Title: Homoserine O-acetyltransferase (metXA), Mycobacterium tuberculosis

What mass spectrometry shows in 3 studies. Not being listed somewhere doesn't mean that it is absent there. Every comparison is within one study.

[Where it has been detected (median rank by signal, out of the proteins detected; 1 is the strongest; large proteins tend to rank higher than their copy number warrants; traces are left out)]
- cultured cells; #1500 of 2500 (1 study)

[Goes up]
- cell lysate of Mycobacterium tuberculosis clinical isolate S169 cultures | acid stress pH 4.5 vs pH 6.5 | 1.9x (n=3)

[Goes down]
- Mycobacterium tuberculosis H37Ra cells grown in 7H9 medium with OADC | corramycin (0.125x MIC, 5 d) vs DMSO | 1.9x (n=4)